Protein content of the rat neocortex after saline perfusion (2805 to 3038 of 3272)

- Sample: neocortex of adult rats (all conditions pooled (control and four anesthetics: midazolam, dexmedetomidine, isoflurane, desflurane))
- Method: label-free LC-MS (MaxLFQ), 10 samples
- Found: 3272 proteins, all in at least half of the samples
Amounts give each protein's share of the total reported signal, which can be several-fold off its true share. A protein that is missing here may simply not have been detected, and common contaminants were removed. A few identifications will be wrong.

- Hs1bp3 HCLS1-binding protein 3 [D4A6D9] [9.4 ppm]
- Pcdh7 [Q68HB8] [9.4 ppm]
- Ubl5 Ubiquitin-like protein 5 [A9UMW0] [9.3 ppm]
- Pik3c3 Phosphatidylinositol 3-kinase catalytic subunit type 3 [O88763] [9.3 ppm]
- Hddc2 5'-deoxynucleotidase HDDC2 [D3ZKT8] [9.3 ppm]
- Rab9b small monomeric GTPase [D3ZP15] [9.3 ppm]
- Cdc42se2 CDC42 small effector protein 2 [A1L1K4] [9.3 ppm]
- Neo1 Neogenin [P97603] [9.3 ppm]
- Plgrkt Plasminogen receptor (KT) [D4ACN8] [9.3 ppm]
- Tmem121b Transmembrane protein 121B [M0R697] [9.2 ppm]
- Dcps m7GpppX diphosphatase [Q8K4F7] [9.2 ppm]
- Tnpo1 Transportin-1 [F1LQP9] [9.2 ppm]
- Stim1 Stromal interaction molecule 1 [P84903] [9.2 ppm]
- Dhrs7b Dehydrogenase/reductase SDR family member 7B [Q5RJY4] [9.2 ppm]
- Tmco1 Calcium load-activated calcium channel [Q5I0H4] [9.2 ppm]
- Vamp3 Vesicle-associated membrane protein 3 [P63025] [9.2 ppm]
- Trappc4 Trafficking protein particle complex subunit 4 [Q69BT7] [9.2 ppm]
- Magoh Protein mago nashi homolog [Q27W02] [9.2 ppm]
- Dctn5 Dynactin subunit 5 [G3V8C0] [9.2 ppm]
- Hccs Holocytochrome c-type synthase [D3ZL85] [9.2 ppm]
- Nenf Neudesin [Q6IUR5] [9.2 ppm]
- Lamtor3 Ragulator complex protein LAMTOR3 [Q5U204] [9.2 ppm]
- Fn3k protein-ribulosamine 3-kinase [D3ZZU8] [9.1 ppm]
- Nudcd2 NudC domain-containing protein 2 [Q5M823] [9.1 ppm]
- Slc20a2 Sodium-dependent phosphate transporter 2 [Q63488] [9.1 ppm]
- Snrpa1 Small nuclear ribonucleoprotein polypeptide A' [D3ZZR5] [9.1 ppm]
- Gsdme Gasdermin E [F1MAG0] [9.1 ppm]
- Araf Serine/threonine-protein kinase A-Raf [P14056] [9.1 ppm]
- Tcea1 Transcription elongation factor A protein 1 [Q4KLL0] [9.1 ppm]
- Slc25a27 Mitochondrial uncoupling protein 4 [Q6R5J6] [9 ppm]
- F7ESD4 [9 ppm]
- Fbxo6 F-box only protein 6 [Q923V4] [9 ppm]
- Agrn Agrin [P25304] [9 ppm]
- Mical3 F-actin monooxygenase [D3ZGN7] [9 ppm]
- Ptbp1 Polypyrimidine tract-binding protein 1 [Q00438] [9 ppm]
- Erlec1 Endoplasmic reticulum lectin [D3ZF97] [9 ppm]
- Mrps27 Small ribosomal subunit protein mS27 [D4A3E8] [8.9 ppm]
- Gosr2 Golgi SNAP receptor complex member 2 [O35165] [8.9 ppm]
- Cldn10 Claudin [G3V7A9] [8.9 ppm]
- Cpt1a Carnitine O-palmitoyltransferase 1, liver isoform [P32198] [8.9 ppm]
- Ppm1b Protein phosphatase 1B [P35815] [8.9 ppm]
- Gjb6 Gap junction protein [Q6AZ42] [8.9 ppm]
- Tamm41 Phosphatidate cytidylyltransferase, mitochondrial [D3ZKT0] [8.9 ppm]
- Cope Coatomer subunit epsilon [G3V8Q1] [8.9 ppm]
- Th Tyrosine 3-monooxygenase [P04177] [8.8 ppm]
- Nrdc Nardilysin [P47245] [8.8 ppm]
- Brinp1 BMP/retinoic acid-inducible neural-specific protein 1 [Q925T8] [8.8 ppm]
- Spryd4 SPRY domain-containing protein 4 [Q4FZT8] [8.8 ppm]
- Fbxo3 F-box only protein 3 [D4ABP9] [8.8 ppm]
- Acot11 Acyl-coenzyme A thioesterase 11 [F1LX28] [8.8 ppm]
- Ppp1r14a Protein phosphatase 1 regulatory subunit 14A [Q99MC0] [8.8 ppm]
- Ythdf3 YTH domain-containing family protein [D3ZIY3] [8.8 ppm]
- Sap18 Histone deacetylase complex subunit SAP18 [G3V7F6] [8.8 ppm]
- Sdsl Serine dehydratase-like [A0A6N3IN21] [8.8 ppm]
- Drg1 Developmentally-regulated GTP-binding protein 1 [Q5I0F0] [8.8 ppm]
- Gclm Glutamate--cysteine ligase regulatory subunit [P48508] [8.7 ppm]
- Dagla Diacylglycerol lipase-alpha [Q5YLM1] [8.7 ppm]
- Hook3 [Q7TQ77] [8.7 ppm]
- Inpp5j Phosphatidylinositol 4,5-bisphosphate 5-phosphatase A [Q9JMC1] [8.7 ppm]
- Emc3 ER membrane protein complex subunit 3 [Q5U2V8] [8.7 ppm]
- Acadm Medium-chain specific acyl-CoA dehydrogenase, mitochondrial [P08503] [8.7 ppm]
- RGD1302996 Uncharacterized protein C6orf136 homolog [Q6MG12] [8.7 ppm]
- Ascl3 TMEM9 domain family, member B [F1LQ83] [8.7 ppm]
- Rcc1 Regulator of chromosome condensation 1 [B1H227] [8.7 ppm]
- Tmem132a Transmembrane protein 132A [Q80WF4] [8.7 ppm]
- Slc4a8 Electroneutral sodium bicarbonate exchanger 1 [Q6RVG2] [8.6 ppm]
- Rmdn1 Regulator of microtubule dynamics protein 1 [Q4G069] [8.6 ppm]
- Adcy2 Adenylate cyclase type 2 [P26769] [8.6 ppm]
- Nt5c3b 7-methylguanosine phosphate-specific 5'-nucleotidase [Q6AYP7] [8.6 ppm]
- Ankrd34a Ankyrin repeat domain-containing protein 34A [Q5BJT1] [8.6 ppm]
- Sec62 Translocation protein SEC62 [Q7TP42] [8.6 ppm]
- Bola1 BolA-like protein 1 [Q06C60] [8.5 ppm]
- Rnps1 RNA-binding protein with serine-rich domain 1 [Q6AYK1] [8.5 ppm]
- Dgki Diacylglycerol kinase iota [F1MAB7] [8.5 ppm]
- Sec61a2 SEC61 translocon subunit alpha 2 [D3ZEH3] [8.5 ppm]
- Epha5 Ephrin type-A receptor 5 [P54757] [8.5 ppm]
- Bub3 BUB3 mitotic checkpoint protein [Q4FZS2] [8.5 ppm]
- Clcn3 H(+)/Cl(-) exchange transporter 3 [P51792] [8.4 ppm]
- Ecpas Ecm29 proteasome adaptor and scaffold [F1M446] [8.4 ppm]
- Aspscr1 ASPSCR1 tether for SLC2A4, UBX domain containing [A0A0G2JWF4] [8.3 ppm]
- Ttc9 Tetratricopeptide repeat domain 9 [D3ZS76] [8.3 ppm]
- Katnal1 Katanin p60 ATPase-containing subunit A-like 1 [Q5XIK7] [8.3 ppm]
- Tbcc Tubulin folding cofactor C [B2GUZ7] [8.2 ppm]
- Vps37b VPS37B subunit of ESCRT-I [D3ZU64] [8.2 ppm]
- Zbed5 Zinc finger BED-type containing 5 [D3ZTR5] [8.2 ppm]
- Crbn Protein cereblon [Q56AP7] [8.2 ppm]
- Rnmt mRNA cap guanine-N(7) methyltransferase [Q5U2U7] [8.1 ppm]
- Prkag2 Protein kinase AMP-activated non-catalytic subunit gamma 2 [A0A140UHX4] [8.1 ppm]
- Custos Protein CUSTOS [Q5I034] [8.1 ppm]
- Mtmr12 Myotubularin-related protein 12 [Q5FVM6] [8.1 ppm]
- A1m Alpha-1-macroglobulin [Q63041] [8.1 ppm]
- Slc16a1 Monocarboxylate transporter 1 [P53987] [8.1 ppm]
- Cops7b COP9 signalosome subunit 7B [D3ZU52] [8.1 ppm]
- Slc12a6 Solute carrier family 12, member 6 [A0A0G2K6T0] [8.1 ppm]
- Nolc1 Nucleolar and coiled-body phosphoprotein 1 [P41777] [8.1 ppm]
- Ddi2 DNA-damage inducible protein 2 [Q4V8J5] [8 ppm]
- Dpy30 Protein dpy-30 homolog [Q8K3E7] [8 ppm]
- Rbmx RNA-binding motif protein, X chromosome [Q4V898] [8 ppm]
- Emd Emerin [Q63190] [8 ppm]
- Fbl rRNA 2'-O-methyltransferase fibrillarin [P22509] [8 ppm]
- Ddc Aromatic-L-amino-acid decarboxylase [P14173] [8 ppm]
- Inf2 Inverted formin-2 [E9PT22] [8 ppm]
- Sqstm1 Sequestosome-1 [O08623] [8 ppm]
- Snap47 Synaptosomal-associated protein 47 [Q6P6S0] [7.9 ppm]
- Elavl2 ELAV-like protein 2 [Q8CH84] [7.9 ppm]
- Lsm6 U6 snRNA-associated Sm-like protein LSm6 [D3ZG07] [7.9 ppm]
- Cdkl5 Cyclin-dependent kinase-like 5 [D3ZG85] [7.9 ppm]
- Pnma8b PNMA family member 8B [D3ZQN3] [7.9 ppm]
- A0A0G2JUD4 [7.9 ppm]
- Nipal3 NIPA-like domain containing 3 [D3ZZI0] [7.9 ppm]
- Ak2 Adenylate kinase 2, mitochondrial [P29410] [7.9 ppm]
- Fundc2 FUN14 domain-containing protein 2 [D3ZAQ0] [7.9 ppm]
- Lactb Serine beta-lactamase-like protein LACTB, mitochondrial [D3ZFJ6] [7.9 ppm]
- Arl2 ADP-ribosylation factor-like protein 2 [O08697] [7.8 ppm]
- Iglon5 IgLON family member 5 [F1LVR0] [7.8 ppm]
- Wdr77 Methylosome protein WDR77 [Q4QR85] [7.8 ppm]
- Rap2c Ras-related protein Rap-2 [D3ZK56] [7.8 ppm]
- Cnpy3 Protein canopy homolog 3 [G3V828] [7.8 ppm]
- Otud6b ubiquitinyl hydrolase 1 [D3ZGY2] [7.8 ppm]
- Chtop Chromatin target of PRMT1 protein [Q498T2] [7.7 ppm]
- Dbndd2 [Q331S7] [7.7 ppm]
- Pi4k2a Phosphatidylinositol 4-kinase type 2-alpha [Q99M64] [7.7 ppm]
- Mtres1 Mitochondrial transcription rescue factor 1 [M0R7R2] [7.7 ppm]
- Lpgat1l1 LRRGT00013 [Q6TXI6] [7.7 ppm]
- Rusf1 RUS family member 1 [Q499P8] [7.7 ppm]
- Top1 DNA topoisomerase 1 [Q9WUL0] [7.7 ppm]
- Sf3a3 Splicing factor 3a, subunit 3 [Q4KLI7] [7.7 ppm]
- Exoc6b Exocyst complex component [A0A0G2JYR1] [7.7 ppm]
- Tusc3 Tumor suppressor candidate 3 [Q6AY49] [7.6 ppm]
- Mix23 Protein MIX23 [D4A305] [7.6 ppm]
- Uqcc2 Ubiquinol-cytochrome-c reductase complex assembly factor 2 [B5DFN3] [7.6 ppm]
- Ehbp1 EH domain binding protein 1 [F1LVX2] [7.6 ppm]
- Emc7 Endoplasmic reticulum membrane protein complex subunit 7 [D3ZQL1] [7.6 ppm]
- Triap1 TP53 regulated inhibitor of apoptosis 1 [D3ZY71] [7.6 ppm]
- Hsd17b11 Estradiol 17-beta-dehydrogenase 11 [Q6AYS8] [7.6 ppm]
- Ppm1g Protein phosphatase 1G [F1LNI5] [7.6 ppm]
- Reps1 RALBP1 associated Eps domain containing 1 [A0A0G2JZY3] [7.5 ppm]
- Cth Cystathionine gamma-lyase [P18757] [7.5 ppm]
- Efr3a Protein EFR3 homolog A [D4ADS9] [7.5 ppm]
- Strip1 Striatin-interacting protein 1 [G3V8E2] [7.5 ppm]
- Slc14a1 Urea transporter 1 [P97689] [7.5 ppm]
- Pip5k1a Phosphatidylinositol 4-phosphate 5-kinase type-1 alpha [D3ZSI8] [7.5 ppm]
- Stk38l non-specific serine/threonine protein kinase [A4GW50] [7.4 ppm]
- Cpt1c Palmitoyl thioesterase CPT1C [F1LN46] [7.4 ppm]
- Nadk2 NAD kinase 2, mitochondrial [Q1HCL7] [7.4 ppm]
- Plch2 Phosphoinositide phospholipase C [D4AAX6] [7.4 ppm]
- Nucks1 Nuclear ubiquitous casein and cyclin-dependent kinase substrate 1 [Q9EPJ0] [7.4 ppm]
- Usp11 Ubiquitin carboxyl-terminal hydrolase 11 [Q5D006] [7.4 ppm]
- Pde6d Retinal rod rhodopsin-sensitive cGMP 3',5'-cyclic phosphodiesterase subunit delta [D3ZRD3] [7.3 ppm]
- Gmppa Mannose-1-phosphate guanylyltransferase regulatory subunit alpha [Q5XIC1] [7.3 ppm]
- Arfgap2 ADP-ribosylation factor GTPase-activating protein 2 [Q3MID3] [7.3 ppm]
- Hbs1l HBS1-like protein [Q6AXM7] [7.3 ppm]
- Lrrc73 Leucine-rich repeat-containing protein 73 [Q587K4] [7.3 ppm]
- C2cd5 C2 calcium-dependent domain containing 5 [D4A5B3] [7.2 ppm]
- Pcnp PEST proteolytic signal-containing nuclear protein [Q7TP40] [7.2 ppm]
- Atg4b Cysteine protease ATG4B [A0A0G2QC33] [7.2 ppm]
- Fmnl1 Formin-like 1 [A0A0G2JYU6] [7.2 ppm]
- Ghitm Growth hormone-inducible transmembrane protein [Q5XIA8] [7.2 ppm]
- Ago2 Protein argonaute-2 [Q9QZ81] [7.2 ppm]
- Fmr1 Fragile X messenger ribonucleoprotein 1 [Q80WE1] [7.2 ppm]
- Sacs Sacsin [D4A1D3] [7.2 ppm]
- Mfsd6 Major facilitator superfamily domain-containing protein 6 [A0A0G2JW92] [7.2 ppm]
- Mark4 non-specific serine/threonine protein kinase [A0A0G2JTD8] [7.2 ppm]
- Ubac1 Ubiquitin-associated domain-containing protein 1 [Q5XIR9] [7.2 ppm]
- Mpdu1 Mannose-P-dolichol utilization defect 1 protein [D3Z865] [7.1 ppm]
- B2m Beta-2-microglobulin [P07151] [7.1 ppm]
- Psmf1 Proteasome inhibitor PI31 subunit [Q5XIU5] [7.1 ppm]
- Commd3 COMM domain-containing protein 3 [Q6P9U3] [7.1 ppm]
- Syt17 Synaptotagmin-17 [Q62807] [7.1 ppm]
- Dnajc8 DnaJ homolog subfamily C member 8 [Q642C0] [7.1 ppm]
- Sez6l Seizure 6-like protein [D4AD89] [7 ppm]
- Dgkq Diacylglycerol kinase theta [D3ZEY4] [7 ppm]
- Mcat Malonyl-CoA-acyl carrier protein transacylase [D3ZPF2] [7 ppm]
- Fam171a2 Family with sequence similarity 171, member A2 [D3ZT47] [7 ppm]
- Pir Pirin [Q5M827] [7 ppm]
- Dpp7 Dipeptidyl peptidase 2 [Q9EPB1] [7 ppm]
- Tcerg1 Transcription elongation regulator 1 [B5DEZ4] [7 ppm]
- Dpm1 Dolichol-phosphate mannosyltransferase subunit 1 [D4A8N1] [7 ppm]
- Armc8 Armadillo repeat-containing protein 8 [F1M943] [7 ppm]
- Trappc1 Trafficking protein particle complex subunit 1 [Q2KMM2] [7 ppm]
- Ephx2 Bifunctional epoxide hydrolase 2 [P80299] [7 ppm]
- Isca1 Iron-sulfur cluster assembly 1 homolog, mitochondrial [Q80W96] [6.9 ppm]
- C1h19orf12 Similar to human chromosome 19 open reading frame 12 [D3ZWS2] [6.9 ppm]
- Ccdc90b Coiled-coil domain-containing protein 90B, mitochondrial [Q4V897] [6.9 ppm]
- Asl Argininosuccinate lyase [P20673] [6.9 ppm]
- Ptpmt1 Phosphatidylglycerophosphatase and protein-tyrosine phosphatase 1 [P0C089] [6.9 ppm]
- Clvs1 Clavesin-1 [A6JFQ6] [6.9 ppm]
- Vps25 Vacuolar protein-sorting-associated protein 25 [P0C0A1] [6.9 ppm]
- Dmwd non-specific serine/threonine protein kinase [M0RDT6] [6.9 ppm]
- Vps33a Vacuolar protein sorting-associated protein 33A [Q63615] [6.9 ppm]
- Poldip2 Polymerase delta-interacting protein 2 [E9PT51] [6.8 ppm]
- Lhfpl4 LHFPL tetraspan subfamily member 4 protein [Q7TSY2] [6.8 ppm]
- Mmab Metabolism of cobalamin associated B [M0R959] [6.8 ppm]
- Pcdh10 Protocadherin 10 [D3ZRX7] [6.8 ppm]
- Tbrg4 FAST kinase domain-containing protein 4 [Q5M9G9] [6.8 ppm]
- Sar1b Small COPII coat GTPase SAR1B [Q5HZY2] [6.8 ppm]
- Hcfc1 Host cell factor 1 [D3ZN95] [6.7 ppm]
- Cstf2 Cleavage stimulation factor subunit 2 [B4F7F1] [6.7 ppm]
- Dock9 Dedicator of cytokinesis 9 [F1LSM8] [6.7 ppm]
- Rwdd1 RWD domain-containing protein 1 [Q99ND9] [6.7 ppm]
- Tmem38a Trimeric intracellular cation channel type A [A6ZIQ8] [6.7 ppm]
- Glrx2 Glutaredoxin-2, mitochondrial [Q6AXW1] [6.6 ppm]
- M0R970 [6.6 ppm]
- Prkaa2 5'-AMP-activated protein kinase catalytic subunit alpha-2 [Q09137] [6.6 ppm]
- Thsd7a Thrombospondin type-1 domain-containing protein 7A [F1MA97] [6.6 ppm]
- Gm2a GM2 ganglioside activator [Q6IN37] [6.6 ppm]
- Ccdc88a Coiled coil domain containing 88A [D3ZYD7] [6.6 ppm]
- Tars2 Threonine--tRNA ligase, mitochondrial [Q68FW7] [6.5 ppm]
- Igbp1 Immunoglobulin-binding protein 1 [O08836] [6.5 ppm]
- Vipas39 Spermatogenesis-defective protein 39 homolog [Q5PQN6] [6.5 ppm]
- Lamp2 Lysosome-associated membrane glycoprotein 2 [P17046] [6.5 ppm]
- Inpp5k Inositol polyphosphate-5-phosphatase K [A0A0G2K2Z2] [6.5 ppm]
- Ubfd1 Ubiquitin domain-containing protein UBFD1 [Q3MIF1] [6.5 ppm]
- Acad8 Acyl-CoA dehydrogenase family, member 8 [M0RDK9] [6.4 ppm]
- Cr1l Complement component receptor 1-like protein [Q63135] [6.4 ppm]
- Tmem43 Transmembrane protein 43 [Q5XIP9] [6.4 ppm]
- Pip4p2 Type 2 phosphatidylinositol 4,5-bisphosphate 4-phosphatase [Q4V888] [6.4 ppm]
- Ndufaf3 NADH dehydrogenase [ubiquinone] 1 alpha subcomplex assembly factor 3 [O08776] [6.4 ppm]
- Sphk2 [Q6AYB2] [6.4 ppm]
- Camsap1 Calmodulin-regulated spectrin-associated protein 1 [D3Z8E6] [6.4 ppm]
- Akt1s1 AKT1 substrate 1 [D3ZH75] [6.4 ppm]
- Enpp5 Ectonucleotide pyrophosphatase/phosphodiesterase family member 5 [P84039] [6.3 ppm]
- Mmgt1 ER membrane protein complex subunit 5 [B5DF51] [6.3 ppm]
- Tomm40l Mitochondrial import receptor subunit TOM40B [A4F267] [6.3 ppm]
- Atg9a Autophagy-related protein 9A [Q5FWU3] [6.3 ppm]
- Sqor Sulfide:quinone oxidoreductase, mitochondrial [B0BMT9] [6.3 ppm]
- Cntn4 Contactin-4 [Q62845] [6.3 ppm]
- Gatm Glycine amidinotransferase, mitochondrial [P50442] [6.3 ppm]
- Trmt112 Multifunctional methyltransferase subunit TRM112-like protein [B2RYS9] [6.3 ppm]
- Prex1 Phosphatidylinositol-3,4,5-trisphosphate-dependent Rac exchange factor 1 [D3ZS72] [6.3 ppm]
- Tacc1 Transforming, acidic coiled-coil containing protein 1 [D4A927] [6.2 ppm]
- Kcnc3 Voltage-gated potassium channel KCNC3 [Q01956] [6.2 ppm]
- Prkaa1 5'-AMP-activated protein kinase catalytic subunit alpha-1 [P54645] [6.1 ppm]
- Plxna2 Plexin-A2 [D3ZWP6] [6.1 ppm]